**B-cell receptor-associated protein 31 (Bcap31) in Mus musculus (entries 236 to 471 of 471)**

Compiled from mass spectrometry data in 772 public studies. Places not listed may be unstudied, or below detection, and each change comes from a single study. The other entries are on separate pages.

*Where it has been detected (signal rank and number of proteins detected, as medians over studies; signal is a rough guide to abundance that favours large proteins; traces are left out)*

Hoxb8 progenitor cells | rank 1300 of 4800 (1 study)
cecum | rank 1300 of 4200 (1 study)
monocytic MDSCs | rank 830 of 1900 (1 study)
skeletal muscle | rank 1100 of 3300 (15 studies, middle half 630 to 1300)
podocytes | rank 1400 of 5500 (2 studies, 720 to 2200)
frontal cortex | rank 1400 of 5400 (2 studies, 1300 to 1500)
MII oocytes | rank 1400 of 5200 (3 studies, 960 to 2400)
lung tumor | rank 1400 of 5000 (2 studies, 910 to 1900)
liver endothelial cells | rank 1300 of 4100 (1 study)
kidney cortex | rank 810 of 1700 (1 study)
primary hepatocytes | rank 1400 of 4900 (2 studies, 1300 to 1500)
gastruloids | rank 1400 of 5000 (1 study)
skin | rank 1000 of 2600 (4 studies, 820 to 1400)
intestinal smooth muscle | rank 620 of 960 (1 study)
muscle stem cells | rank 1500 of 5900 (2 studies, 1200 to 1900)
retina | rank 1200 of 3800 (14 studies, middle half 960 to 1600)
midbrain | rank 1400 of 5100 (1 study)
gastrocnemius muscle | rank 1200 of 3400 (5 studies, 660 to 1300)
forepaw | rank 1200 of 3500 (1 study)
brainstem | rank 1400 of 5000 (2 studies, 1400 to 1500)
cortico-hippocampal neurons | rank 1300 of 3800 (1 study)
somites | rank 1800 of 7500 (1 study)
head | rank 1600 of 5800 (1 study)
brain | rank 1600 of 5700 (36 studies, middle half 1300 to 2200)
1-cell embryo | rank 1100 of 2500 (1 study)
late 2-cell embryo | rank 1500 of 5200 (2 studies, 1300 to 1800)
tendon | rank 1200 of 3000 (2 studies, 820 to 1500)
kidney (Mus musculus with Mouse kidney parvovirus) | rank 970 of 2100 (1 study)
hypothalamus | rank 1700 of 6000 (7 studies, 780 to 2300)
Pfa1 embryonic fibroblasts | rank 1100 of 2800 (1 study)
Hoxb8-derived neutrophils | rank 1400 of 3900 (1 study)
intestinal villus | rank 700 of 1000 (1 study)
hippocampal neurons | rank 1900 of 7300 (2 studies, 1500 to 2300)
blastocyst | rank 1500 of 4300 (4 studies, 1300 to 1800)
immortalized macrophages | rank 1600 of 4900 (1 study)
glomerulus | rank 1500 of 4200 (5 studies, 840 to 3500)
calvaria | rank 1500 of 4600 (1 study)
femur | rank 1800 of 6200 (1 study)
hippocampus | rank 1600 of 4800 (31 studies, middle half 1100 to 2200)
triceps brachii muscle | rank 1000 of 2000 (1 study)
TtT/GF cells | rank 1000 of 2000 (1 study)
striatum | rank 1800 of 5700 (7 studies, 1100 to 2400)
abscess interface (Mus musculus with Staphylococcus aureus) | rank 1100 of 2200 (1 study)
C2C12 myotubes | rank 1500 of 3800 (3 studies, 340 to 2000)
neural retina | rank 1900 of 6200 (2 studies, 590 to 3200)
lineage-negative bone marrow cells | rank 1500 of 4000 (1 study)
spinal cord | rank 1400 of 3300 (3 studies, 630 to 1400)
pelvis | rank 1900 of 6100 (1 study)
kidney abscess (Mus musculus with Staphylococcus aureus) | rank 1100 of 2100 (1 study)
pre-B cells | rank 1300 of 3000 (2 studies, 950 to 1700)
forearm bone | rank 2000 of 6400 (1 study)
2-cell embryo | rank 1200 of 2200 (1 study)
lung tumor-derived cells | rank 1100 of 1800 (1 study)
3T3-L1 adipocytes | rank 1400 of 3000 (1 study)
cortical neurons (Mus musculus with West Nile virus) | rank 1800 of 4800 (1 study)
late 1-cell embryo | rank 1900 of 5200 (2 studies, 1500 to 2200)
mammary xenograft tumor (Homo sapiens with Mus musculus) | rank 2300 of 8100 (1 study)
round spermatids | rank 2000 of 6100 (2 studies, 1600 to 2400)
heart infarct border zone | rank 1400 of 2900 (1 study)
neuroblastoma tumor | rank 2400 of 8200 (2 studies, 2200 to 2600)
embryo | rank 2000 of 5400 (2 studies, 1200 to 2800)
morula | rank 1800 of 4300 (2 studies, 1700 to 1800)
splenic CD4+ T cells | rank 1100 of 1700 (1 study)
cerebral cortex | rank 2000 of 5600 (12 studies, middle half 1400 to 2600)
saliva | rank 1500 of 2700 (1 study)
hippocampal CA pyramidal cell layer | rank 1700 of 3800 (1 study)
muscle-tendon junction | rank 1700 of 3400 (1 study)
pancreatic ductal adenocarcinoma xenograft (Homo sapiens with Mus musculus) | rank 1600 of 2800 (1 study)
tibialis anterior muscle | rank 1500 of 2400 (2 studies, 1100 to 1800)
kidney glomerulus | rank 2900 of 8800 (1 study)
corpus callosum | rank 2300 of 5100 (2 studies, 1200 to 3400)
embryonic cerebral cortex | rank 2500 of 6200 (2 studies, 2200 to 2900)
mIMCD-3 cells | rank 2400 of 5100 (2 studies, 2100 to 2600)
pancreatic epithelial cells | rank 2400 of 5400 (1 study)
muscle satellite cells | rank 1800 of 2700 (1 study)
dentate gyrus granule cell layer | rank 2100 of 3700 (1 study)
astrocytes | rank 3100 of 6800 (2 studies, 1200 to 4900)
neocortex | rank 2900 of 5100 (1 study)
hippocampal graft (Homo sapiens with Mus musculus) | rank 5200 of 7600 (1 study)

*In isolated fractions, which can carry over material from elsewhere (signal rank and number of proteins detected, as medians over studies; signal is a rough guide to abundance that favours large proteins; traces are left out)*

bone marrow-derived dendritic cells, phagosomes | rank 42 of 2300 (1 study)
adipocytes, extracellular vesicles | rank 51 of 1800 (1 study)
brain microvessels, microvascular fragments | rank 140 of 9100 (1 study)
GT1-7 cells, light organelle pellet | rank 130 of 3500 (1 study)
prostate dorsolateral lobe, extracellular matrix | rank 93 of 1200 (1 study)
intestine, integral membranes | rank 130 of 1900 (1 study)
lung, extracellular vesicles | rank 160 of 2600 (1 study)
gonadal white adipocytes, culture medium | rank 260 of 6900 (1 study)
lung, integral membranes | rank 170 of 2200 (1 study)
lung, insoluble fraction | rank 160 of 2000 (1 study)
GT1-7 cells, mitochondria | rank 220 of 3400 (1 study)
liver, post-nuclear supernatant | rank 240 of 3800 (1 study)
bone marrow, membranes | rank 370 of 8500 (1 study)
kidney, integral membranes | rank 170 of 1700 (1 study)
E0771 LM2 cells, plasma membrane | rank 240 of 3300 (1 study)
spleen, integral membranes | rank 220 of 2200 (1 study)
primary hepatocytes, insoluble fraction | rank 230 of 2200 (1 study)
B16-F10 cells, protein aggregates | rank 190 of 1400 (1 study)
skeletal muscle, integral membranes | rank 180 of 1100 (1 study)
brown adipose tissue, mitochondria | rank 280 of 2700 (2 studies, 250 to 310)
urinary bladder, integral membranes | rank 270 of 1800 (1 study)
bone marrow-derived macrophages, phagosomes | rank 300 of 2100 (1 study)
embryonic fibroblasts, chromatin gradient fraction 2 | rank 290 of 1900 (1 study)
lung, soluble fraction | rank 300 of 1900 (1 study)
hippocampus, autophagic vesicles | rank 300 of 1800 (1 study)
embryonic fibroblasts, membranes | rank 440 of 3700 (1 study)
T-cell blasts, exosomes | rank 400 of 3100 (1 study)
heart, integral membranes | rank 240 of 1100 (1 study)
brown adipocytes, mitochondria | rank 420 of 3200 (1 study)
lung, nuclear extract | rank 680 of 7400 (1 study)
mesothelial cells, membranes | rank 620 of 6000 (1 study)
liver, membranes | rank 490 of 3500 (1 study)
embryonic stem cells, cell surface | rank 270 of 1000 (1 study)
primary myoblasts, cytoplasm | rank 540 of 3800 (1 study)
small intestinal epithelial cells, membranes | rank 700 of 6400 (1 study)
tail tendon, high salt/SDS extract | rank 300 of 1100 (1 study)
gastrocnemius muscle, soluble fraction | rank 600 of 4300 (1 study)
tail tendon, soluble fraction | rank 490 of 2600 (1 study)
kidney, nuclear extract | rank 840 of 7200 (1 study)
hepatic stellate cells, membranes | rank 620 of 3900 (1 study)
heart left ventricle, soluble fraction | rank 640 of 3800 (1 study)
inferior colliculus, synaptosome-enriched P2 fraction | rank 720 of 4700 (1 study)
splenic dendritic cells, intracellular compartment | rank 400 of 1500 (1 study)
liver, cytoplasm | rank 860 of 6600 (1 study)
embryonic stem cells, nucleus | rank 880 of 6700 (1 study)
intestinal organoids, mitochondria | rank 560 of 2700 (1 study)
J774 macrophages, light membranes | rank 610 of 3100 (1 study)
stem cells, chromatin | rank 720 of 4300 (1 study)
C2C12 cells, nucleus | rank 880 of 5800 (1 study)
liver, nuclear extract | rank 940 of 6500 (1 study)
spinal cord, insoluble fraction | rank 740 of 3800 (1 study)
embryonic fibroblasts, chromatin gradient fraction 4 | rank 540 of 1900 (1 study)
liver, mitochondria | rank 630 of 2400 (3 studies, 440 to 750)
cerebral cortex, synaptoneurosomes | rank 1200 of 8600 (1 study)
brain, extracellular vesicles | rank 660 of 2500 (2 studies, 310 to 1000)
hippocampus, synaptosomes | rank 830 of 3900 (4 studies, 500 to 1600)
MH-S cells, extracellular vesicles | rank 870 of 4300 (1 study)
T-cell blasts, T-cell immunological synaptosomes | rank 770 of 3300 (1 study)
C2C12 cells, cytoplasm | rank 1100 of 6900 (1 study)
kidney, extracted fraction | rank 680 of 2300 (1 study)
cerebral cortex, synaptosomes | rank 1200 of 6400 (2 studies, 680 to 1600)
pancreas, soluble fraction | rank 930 of 4000 (1 study)
cancer-associated fibroblasts, culture medium | rank 870 of 3400 (1 study)
cerebellum, synaptic membranes | rank 840 of 3000 (1 study)
cortical neuron soma, soma | rank 1200 of 5800 (1 study)
RAW264.7 cells, phagosomes | rank 820 of 2800 (1 study)
pluripotent stem cells, chromatin | rank 1200 of 5600 (1 study)
striatum, synaptosomes | rank 1600 of 7800 (1 study)
heart, membranes | rank 1400 of 4900 (1 study)
brain and spinal cord, myelin | rank 1300 of 4400 (1 study)
hippocampus, cytosol | rank 2200 of 7800 (1 study)
cerebral cortex, cytosol | rank 2300 of 8200 (1 study)

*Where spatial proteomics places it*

endoplasmic reticulum | cortical neurons, primary neurons
endoplasmic reticulum and golgi apparatus | E14TG2a cells

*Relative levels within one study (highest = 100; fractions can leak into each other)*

liver 100, kidney 58, brain 33
lung 100, spleen 58, kidney 43, thymus 36
tendon 100, muscle-tendon junction 31, skeletal muscle 23
liver 100, kidney 93, brain 44
gonadal adipose tissue 100, subcutaneous white adipose tissue 94, lung 57, stomach 36, down to heart 12
fractions of neural stem cells: nucleus 100, whole 92, cytosol 36
fractions of 4T1 cells: 2800 g pellet 100, blebbisomes 76, large extracellular vesicles 35, motile vesicles 32, down to small extracellular vesicles 13

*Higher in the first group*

trametinib plus nintedanib (3 days) vs untreated — secreted proteins in concentrated culture supernatant of mouse 9091 pancreatic cancer cells — 1.7-fold (n=3)
trametinib plus nintedanib (7 days) vs untreated — secreted proteins in concentrated culture supernatant of mouse 9091 pancreatic cancer cells — 1.7-fold (n=3)
obese vs lean mice, ultracentrifugation-isolated AdEVs — adipocyte-derived extracellular vesicles from epididymal white adipose tissue of male C57BL/6J mice, isolated by ultracentrifugation — 1.6-fold (n=4)
mTOR inhibitor (5 days) vs normal E4.5 — single pre-implantation mouse embryos — 1.7-fold (n=4)
Compound 27 Elovl1 inhibitor (7 days) vs vehicle — membrane fraction of bone marrow cells from INR leukemic mice co-cultured with bone marrow endothelial cells — 1.7-fold (n=3)
cold (6 °C) for 24 h vs thermoneutrality (30 °C) — crude mitochondrial fraction from brown adipose tissue of adult mice — 2-fold (n=3)
cold (6 °C) for 3 days vs thermoneutrality (30 °C) — crude mitochondrial fraction from brown adipose tissue of adult mice — 2.2-fold (n=3)
cold (6 °C) for 7 days vs thermoneutrality (30 °C) — crude mitochondrial fraction from brown adipose tissue of adult mice — 5.8-fold (n=3)
Ant2 knockout vs wild type — CD8 T cells from spleen of mice — quantified only in Ant2 knockout (n=5)
wild-type C. rodentium-attached cells (6 dpi) vs uninfected — EpCAM+ colonic epithelial cells sorted from distal colon of C57BL/6 mice — 1.3-fold (n=3)
CYLD-deficient vs wild-type, day 3 of reprogramming — mouse embryonic fibroblasts and early iPSC colonies during reprogramming with Yamanaka factors — 1.9-fold (n=3)
CYLD-deficient vs wild-type, day 4 of reprogramming — mouse embryonic fibroblasts and early iPSC colonies during reprogramming with Yamanaka factors — 1.6-fold (n=3)
Bud23 knockout (Mck-Cre) vs Cre-negative littermate control — hearts of 26-day-old Bud23 fl/fl mice — 1.5-fold (n=3)
Rbm20-R636Q homozygous (DCM) vs wild type, both given PBS — hearts of mice — 1.4-fold (n=4)
hepatocyte-specific HyD-LIR-Venus expression (Alb-Cre) vs HyD-LIR flox/flox control without Cre — livers of 5-week-old HyD-LIR flox/flox mice — 2.3-fold
hepatocyte-specific Atg7 knockout vs control — cytoplasmic fraction of livers from 3-month-old C57BL/6 mice — 1.9-fold
hepatocyte Atg7 knockout with p62 S351A vs control — cytoplasmic fraction of livers from 3-month-old C57BL/6 mice — 1.8-fold
hepatocyte Atg7 knockout with p62 T352A vs control — cytoplasmic fraction of livers from 3-month-old C57BL/6 mice — 1.7-fold
IgE and IL-4 vs untreated — cultured primary mouse mast cells — 1.7-fold (n=4)
day 21 vs day 7 of osteogenic differentiation — matrix vesicles isolated from extracellular matrix of MC3T3-E1 mouse osteoblast cultures — 1.6-fold (n=3)
8F mini-oocytes (day 21) vs in vivo fully grown oocytes — oocyte-like cells (mini-oocytes) induced in culture from mouse embryonic stem cells vs fully grown oocytes collected from ovaries of mice — 1.6-fold (n=3)
valinomycin with oleic acid vs valinomycin alone — mouse NIH-3T3 fibroblasts — 11-fold (n=3)
beta-cell Atg7 knockout vs littermate control — islets of Langerhans from young adult mice — 1.8-fold (n=3)
zygotene vs leptotene spermatocytes — sorted male germ cells from mouse testis — 2.3-fold (n=3)
cold (5 °C) vs thermoneutral (30 °C), 3 weeks — subcutaneous white adipose tissue of male C57BL/6J mice — 1.6-fold (n=5)
Mov10l1 conditional knockout vs littermate control — testes of adult mice — 1.6-fold (n=5)
NHWD870 (4 mg/kg, 3 weeks) vs untreated — testis of six-week-old male C57 mice — 1.5-fold (n=3)

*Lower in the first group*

high-fat diet vs regular chow diet, 6 months — aorta of Ldlr-deficient mice — 1.6-fold (n=4)
LmnaG609G/G609G progeria (Mmp13+/+) vs wild type — aortic arch of 10-week-old mice (formalin-fixed, paraffin-embedded) — 1.8-fold (n=5)
Candida albicans infection (5 days) vs PBS injection — flow-sorted bone marrow neutrophils of adult mice — 1.9-fold (n=3)
Emc3 knockout vs floxed control — brown adipose tissue of mice — 4.6-fold (n=3)
day 3 vs day 0 of reprogramming, CYLD-deficient — mouse embryonic fibroblasts and early iPSC colonies during reprogramming with Yamanaka factors — 1.5-fold (n=3)
48 h of epiblast-like cell induction vs untreated — mouse embryonic stem cells (E14TG2a) differentiated towards epiblast-like cells — 1.5-fold (n=4)
72 h of epiblast-like cell induction vs untreated — mouse embryonic stem cells (E14TG2a) differentiated towards epiblast-like cells — 2.1-fold (n=4)
XO vs XX wild type — female 1.8 XX mouse embryonic stem cells — 2.6-fold (n=6)
epiblast-like cells (48 h differentiation) vs naive embryonic stem cells, both wild type — epiblast-like cells differentiated for 48 h from mouse J1 embryonic stem cells vs naive mouse J1 embryonic stem cells cultured in 2i/LIF — 1.5-fold (n=3)
4 weeks high-fat diet then 4 weeks chow vs 8 weeks regular chow — epididymal visceral white adipose tissue of mice — 7.7-fold (n=5)
medium from Atg7 knockout adipocytes vs medium from wild type adipocytes, both on high-fat diet — medium conditioned for 24 h by gonadal white adipose tissue adipocytes from high-fat-diet-fed mice — 1.9-fold (n=4)
postnatal day 30 vs postnatal day 1, wild type — whole lenses of postnatal day 30 C57BL/6J mice vs whole lenses of postnatal day 1 C57BL/6J mice — 1.7-fold (n=3)
SEKI melanoma xenograft cachexia vs tumour-free controls, females — liver of BALB/c nude mice — 1.3-fold (n=2)
valinomycin vs vehicle — mouse NIH-3T3 fibroblasts — 16-fold (n=3)
postnatal day 15 vs day 10 — oocytes isolated from mouse ovaries — 1.5-fold (n=6)
BB94 vs DMSO — conditioned medium of cultured pancreatic cancer cells derived from KPCP mouse tumors — quantified only in DMSO (n=3)
old vs young — back skin of mice — 1.4-fold (n=4)
smooth muscle-specific LRP1 knockout vs wild type — superior mesenteric artery of 14-week-old mice — 2-fold (n=4)

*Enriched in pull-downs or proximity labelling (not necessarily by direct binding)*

FZD4-BioID pull-down vs GFP-BioID pull-down — streptavidin pull-downs of V5-FZD4-BioID from mouse bEnd.3 brain endothelial cells vs streptavidin pull-downs of GFP-BioID from mouse bEnd.3 brain endothelial cells — 3.5-fold (n=2)
CD5-OST pull-down vs wild-type control pull-down, not stimulated — Strep-Tactin pull-downs from short-term expanded primary CD4+ T cells of mice — 4.4-fold (n=3)
CD5-OST pull-down vs wild-type control pull-down, anti-CD3 and anti-CD4 stimulation for 30 s — Strep-Tactin pull-downs from short-term expanded primary CD4+ T cells of mice — 4.1-fold (n=3)
CD5-OST pull-down vs wild-type control pull-down, anti-CD3 and anti-CD4 stimulation for 120 s — Strep-Tactin pull-downs from short-term expanded primary CD4+ T cells of mice — 5.1-fold (n=3)
CD5-OST pull-down vs wild-type control pull-down, anti-CD3 and anti-CD4 stimulation for 300 s — Strep-Tactin pull-downs from short-term expanded primary CD4+ T cells of mice — 4.1-fold (n=3)
EU-labelled vs no-EU control, 2 h of NANOG degradation — EU-RNA click-chemistry pull-downs from mouse embryonic stem cells — quantified only in EU 2 h (n=3)
RACK2 pull-down vs beads without RACK2 — pull-downs with avidin beads from mouse liver lysate — 29-fold (n=2)
biotin added vs no biotin, after yeast cell uptake — streptavidin pull-downs from mouse MuTuDC dendritic cells expressing TurboID-IRAP — quantified only in with biotin (n=4)

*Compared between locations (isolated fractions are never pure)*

MoVes vs small EVs — extracellular vesicles from mouse 4T1 breast cancer cells — 2.8-fold higher (n=3)
brain capillary fraction vs whole brain lysate — Mus musculus — 3.8-fold higher (n=4)
isolated brain endothelial cells vs full brain tissue — Mus musculus — 3.4-fold higher (n=4)
cerebellum vs frontal cortex — Mus musculus — 1.7-fold higher (n=8)
GFP-positive interneurons vs GFP-negative cells, both sham — Mus musculus — 2.6-fold lower (n=6)
dorsal spinal cord vs dorsal root ganglia — Mus musculus — 1.6-fold lower (n=6)
heart vs skeletal muscle — Mus musculus — 2.8-fold lower (n=4)
kidney vs brain — Mus musculus — 1.7-fold higher (n=2)
kidney vs brain — Mus musculus — 2.1-fold higher (n=2)
Lgr5-high cells vs Lgr5-low cells — Mus musculus — 1.6-fold higher (n=12)
liver vs kidney — Mus musculus — 1.3-fold higher (n=4)
liver vs brain — Mus musculus — 3.1-fold higher (n=2)
liver vs brain — Mus musculus — 2.2-fold higher (n=2)
lung vs kidney — Mus musculus — 2.1-fold higher (n=3)
lung vs liver — Mus musculus membranes — 2-fold higher (n=3)
nucleus vs cytosol — mouse neural stem cells — 2.4-fold higher (n=4)
sorted mast cells vs total peritoneal exudate cells — Mus musculus — 3.3-fold higher (n=6)
exosomes vs parental cell lysate — Mus musculus T-cell blasts — 7.6-fold higher (n=3)
TIS vs parental cell lysate — Mus musculus T-cell blasts — 3-fold higher (n=3)
telencephalon vs cerebellum — Mus musculus — 1.8-fold lower (n=4)
tendon vs central muscle — soleus muscle of mice, dissected into parts — 4-fold higher (n=4)
tendon vs muscle-tendon junction — soleus muscle of mice, dissected into parts — 2.9-fold higher (n=4)
thymus vs spleen — Mus musculus — 1.6-fold lower (n=3)